# Proteome of wild-type mouse liver at circadian time 2 in constant darkness [1-343 of 5842]

Whole livers were taken from adult wild-type mice kept in constant darkness and collected at projected circadian time 2, early in the subjective day. Tissue was lysed in detergent buffer, digested with trypsin and measured by label-free data-independent acquisition. These livers serve as the wild-type reference in a time series studying how the E3 ubiquitin ligase TRAF7 controls the clock transcription factor DBP.

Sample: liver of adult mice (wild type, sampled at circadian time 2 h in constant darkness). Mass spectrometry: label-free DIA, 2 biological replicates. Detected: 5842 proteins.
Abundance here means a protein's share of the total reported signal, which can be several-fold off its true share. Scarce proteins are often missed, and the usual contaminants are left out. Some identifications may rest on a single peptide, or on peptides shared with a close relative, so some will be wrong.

| symbol | share (%) |
| --- | --- |
| Hbbt1 | 7.1 |
| Cps1 | 4.5 |
| Hba-a1 | 3.4 |
| Adh1 | 2.2 |
| Ass1 | 1.8 |
| Bhmt | 1.7 |
| Gstm1 | 1.5 |
| Ca3 | 1.4 |
| Eef1a1 | 1.2 |
| Alb | 1.1 |
| Gstp1 | 1 |
| Aldob | 1 |
| Arg1 | 0.94 |
| Selenbp2 | 0.87 |
| Rgn | 0.83 |
| Acaa2 | 0.83 |
| Scp2 | 0.82 |
| Mgst1 | 0.76 |
| Atp5f1b | 0.73 |
| Ahcy | 0.72 |
| Gapdh | 0.68 |
| Prdx1 | 0.67 |
| Ldha | 0.62 |
| H4c1 | 0.58 |
| Actg1 | 0.53 |
| Otc | 0.53 |
| Aldh2 | 0.5 |
| Sod1 | 0.49 |
| Aldh1l1 | 0.46 |
| Hspa5 | 0.38 |
| Gnmt | 0.38 |
| Krt8 | 0.37 |
| Rida | 0.37 |
| Glud1 | 0.36 |
| Hspe1 | 0.35 |
| Atp5f1a | 0.35 |
| Cat | 0.33 |
| Etfa | 0.33 |
| Mdh1 | 0.32 |
| Got2 | 0.32 |
| Hpd | 0.3 |
| Mtco2 | 0.3 |
| Ugt2b17 | 0.3 |
| Hadh | 0.29 |
| Hspa8 | 0.29 |
| Atp5f1d | 0.29 |
| Haao | 0.28 |
| Prdx6 | 0.26 |
| Sardh | 0.26 |
| Uox | 0.26 |
| Etfb | 0.26 |
| Hmgcs2 | 0.25 |
| Dbi | 0.25 |
| Hsp90b1 | 0.24 |
| H1-4 | 0.24 |
| Fbp1 | 0.24 |
| Eno1 | 0.23 |
| Ces1d | 0.23 |
| Ugt1a6 | 0.23 |
| Pdia3 | 0.23 |
| Tmt1b | 0.22 |
| Mdh2 | 0.22 |
| Aldh1a1 | 0.22 |
| Mif | 0.22 |
| Krt18 | 0.22 |
| Akr1c6 | 0.22 |
| Gstz1 | 0.22 |
| Cth | 0.22 |
| Asl | 0.21 |
| Tpi1 | 0.21 |
| Slc25a3 | 0.21 |
| P4hb | 0.21 |
| Acsl1 | 0.2 |
| Aldh4a1 | 0.2 |
| Hspd1 | 0.2 |
| Ftcd | 0.2 |
| Hsp90ab1 | 0.2 |
| Ugt2b1 | 0.2 |
| Cyb5a | 0.2 |
| Ces3a | 0.19 |
| Fabp1 | 0.19 |
| Pc | 0.19 |
| Nme1 | 0.19 |
| Inmt | 0.19 |
| Ces1f | 0.18 |
| Atp5po | 0.18 |
| Glul | 0.18 |
| Rdh7 | 0.18 |
| Slc25a5 | 0.18 |
| Aldh6a1 | 0.18 |
| Gpx1 | 0.18 |
| Tkfc | 0.17 |
| Acsf2 | 0.17 |
| Hbb-b1 | 0.17 |
| Acox1 | 0.17 |
| Comt | 0.16 |
| Sord | 0.16 |
| Dmgdh | 0.16 |
| Cyp2d9 | 0.16 |
| Cyp2d10 | 0.16 |
| Fmo5 | 0.16 |
| Hsd17b4 | 0.16 |
| Pgk1 | 0.15 |
| Rpsa | 0.15 |
| Nudt7 | 0.15 |
| Acat1 | 0.15 |
| Echs1 | 0.15 |
| Hadha | 0.14 |
| Prdx3 | 0.14 |
| Mthfd1 | 0.14 |
| Acaa1b | 0.14 |
| Uqcrc1 | 0.14 |
| Idh1 | 0.14 |
| Calr | 0.14 |
| Cox4i1 | 0.14 |
| Gsto1 | 0.14 |
| Acads | 0.14 |
| Hadhb | 0.13 |
| Hsd17b10 | 0.13 |
| Ndufa4 | 0.13 |
| Pah | 0.13 |
| Mat1a | 0.13 |
| Lap3 | 0.13 |
| Acat3 | 0.12 |
| Tubb4b | 0.12 |
| Aldh7a1 | 0.12 |
| Eef2 | 0.12 |
| Cyp2c29 | 0.12 |
| Sult2a8 | 0.12 |
| Mttp | 0.12 |
| Uroc1 | 0.12 |
| Serpina1b | 0.12 |
| Tst | 0.12 |
| Prdx5 | 0.12 |
| Hgd | 0.12 |
| Mup7 | 0.12 |
| Hspa9 | 0.11 |
| Cyp27a1 | 0.11 |
| Suclg1 | 0.11 |
| Cs | 0.11 |
| Atp5pb | 0.11 |
| Pgm1 | 0.11 |
| Acsm1 | 0.11 |
| Bphl | 0.11 |
| Qdpr | 0.11 |
| Eci1 | 0.11 |
| Adk | 0.11 |
| Rpl36a | 0.11 |
| Rpl6 | 0.11 |
| Esd | 0.11 |
| Ephx1 | 0.11 |
| Pzp | 0.11 |
| Rps18 | 0.11 |
| Sdhb | 0.1 |
| Gstt2 | 0.1 |
| Decr1 | 0.1 |
| Sec14l2 | 0.1 |
| Vcp | 0.1 |
| Ywhae | 0.1 |
| Cyp2f2 | 0.1 |
| Atp5f1c | 0.1 |
| Atp5pd | 0.098 |
| Ehhadh | 0.097 |
| Sod2 | 0.097 |
| Psap | 0.096 |
| 4931406C07Rik | 0.095 |
| Gstk1 | 0.095 |
| Slc27a2 | 0.095 |
| H2bc7/H2bc14/H2bc3/… | 0.094 |
| Hnrnpa2b1 | 0.092 |
| Park7 | 0.091 |
| Sdha | 0.091 |
| Phb1 | 0.091 |
| Uqcrh | 0.091 |
| Cox5a | 0.091 |
| H2ac20/Hist2h2aa1 | 0.09 |
| Aco1 | 0.09 |
| Phb2 | 0.089 |
| Rpl22 | 0.089 |
| Cycs | 0.087 |
| Hint2 | 0.087 |
| Gsta4 | 0.087 |
| Pbld1 | 0.086 |
| Fasn | 0.086 |
| Tuba4a | 0.086 |
| Aldh9a1 | 0.086 |
| Uqcrfs1 | 0.086 |
| Akr1a1 | 0.085 |
| Csad | 0.085 |
| Dpys | 0.085 |
| Rpl13 | 0.084 |
| Dbt | 0.084 |
| Hsd11b1 | 0.084 |
| Abhd14b | 0.083 |
| Cyp2c37 | 0.082 |
| Cyp2a12 | 0.082 |
| Idh2 | 0.082 |
| Rps14 | 0.081 |
| Pecr | 0.081 |
| Mtatp8 | 0.081 |
| Cyp2d26 | 0.08 |
| Cyp2e1 | 0.08 |
| Prdx4 | 0.08 |
| Rps3 | 0.08 |
| Hint1 | 0.079 |
| Got1 | 0.079 |
| Atp5mf | 0.078 |
| Glyat | 0.078 |
| Aass | 0.078 |
| Cox5b | 0.078 |
| Ephx2 | 0.078 |
| Ces2e | 0.078 |
| Vdac1 | 0.077 |
| Cyp3a11 | 0.076 |
| Ak2 | 0.076 |
| Ugt2b34 | 0.076 |
| Rps28 | 0.076 |
| Isoc2a | 0.076 |
| Rpl14 | 0.076 |
| Pcbp1 | 0.075 |
| Gulo | 0.074 |
| Atp5me | 0.074 |
| Prdx2 | 0.074 |
| Rps8 | 0.074 |
| Aco2 | 0.073 |
| Etfdh | 0.073 |
| Apoa1 | 0.073 |
| Hsd17b13 | 0.073 |
| Ivd | 0.073 |
| Rps25 | 0.072 |
| Ppia | 0.072 |
| Hacl1 | 0.071 |
| Pdhb | 0.071 |
| Qprt | 0.071 |
| Agxt2 | 0.07 |
| Rack1 | 0.069 |
| Ugt1a6b | 0.069 |
| Ugp2 | 0.068 |
| Decr2 | 0.068 |
| Ak3 | 0.068 |
| Grhpr | 0.068 |
| Adh5 | 0.068 |
| Sds | 0.067 |
| Mup20 | 0.067 |
| Ppib | 0.066 |
| Tmt1a | 0.066 |
| Cyp2c50 | 0.066 |
| Rps3a | 0.066 |
| Pgrmc1 | 0.066 |
| Cyp4a12a | 0.066 |
| Cox6b1 | 0.065 |
| Gcdh | 0.065 |
| Nme2 | 0.064 |
| Pygl | 0.064 |
| Ndrg2 | 0.064 |
| Cpt2 | 0.064 |
| Rpl27a | 0.063 |
| Atp5pf | 0.063 |
| Rps26 | 0.063 |
| Rpl7 | 0.063 |
| Tufm | 0.063 |
| Fh | 0.062 |
| Taldo1 | 0.062 |
| Rplp2 | 0.062 |
| Rpl7a | 0.062 |
| Ndufa9 | 0.06 |
| H1-2 | 0.06 |
| Rpl18 | 0.06 |
| Rps12 | 0.06 |
| Ces2a | 0.06 |
| Fgb | 0.059 |
| H3-5/H3c1/H3c2/… | 0.058 |
| Rrbp1 | 0.058 |
| Agxt | 0.057 |
| Cox7a2 | 0.057 |
| Pdia6 | 0.057 |
| Rps6 | 0.057 |
| Akr1c14 | 0.057 |
| Hyou1 | 0.057 |
| Aifm1 | 0.057 |
| Lgals9 | 0.056 |
| Keg1 | 0.056 |
| Cyp2a5 | 0.056 |
| Ndufs3 | 0.056 |
| Hibadh | 0.056 |
| Ndufs1 | 0.056 |
| Rpl35 | 0.056 |
| Ptms | 0.055 |
| Ugdh | 0.055 |
| Akr1d1 | 0.055 |
| Mug1 | 0.055 |
| Shmt1 | 0.055 |
| Gsta3 | 0.055 |
| Pdia4 | 0.055 |
| Eif4a1 | 0.054 |
| Ddost | 0.054 |
| Rps15a | 0.054 |
| Echdc2 | 0.054 |
| Galm | 0.054 |
| Nipsnap1 | 0.054 |
| Por | 0.054 |
| Acly | 0.054 |
| Gpt | 0.053 |
| Akr7a2 | 0.053 |
| Shmt2 | 0.053 |
| Hagh | 0.053 |
| Acadm | 0.053 |
| Hsd17b8 | 0.053 |
| Rpl31 | 0.052 |
| Snd1 | 0.052 |
| Abcd3 | 0.052 |
| Tf | 0.051 |
| Cyp2c54 | 0.051 |
| Pck1 | 0.051 |
| Maob | 0.051 |
| Akr1c13 | 0.051 |
| Oat | 0.051 |
| Rps2 | 0.051 |
| Bdh1 | 0.051 |
| Acadvl | 0.05 |
| Ugt2a3 | 0.05 |
| Dhrs1 | 0.05 |
| Uqcrc2 | 0.049 |
| Blvrb | 0.049 |
| Anxa5 | 0.049 |
| Gpd1 | 0.049 |
| Aldh1b1 | 0.049 |
| Fau | 0.049 |
| Cyb5r3 | 0.048 |
| Ndufb10 | 0.048 |
| Ugt1a1 | 0.048 |
| Cbr1 | 0.048 |
| Cyc1 | 0.048 |
| Msra | 0.048 |
| Rdx | 0.048 |
| Mup3 | 0.048 |
| Kyat3 | 0.048 |
| Rpl4 | 0.047 |
| Aldh3a2 | 0.047 |
| Hal | 0.047 |
| Slc27a5 | 0.047 |
| Cyp1a2 | 0.047 |
| Acat2 | 0.047 |

Urea-cycle enzymes (Cps1, Ass1, Arg1, Otc), alcohol dehydrogenase, glutathione S-transferases and one-carbon enzymes such as Bhmt and Gnmt rank near the top, as expected for hepatocytes. Beta- and alpha-globin are among the most abundant entries because liver holds a lot of blood.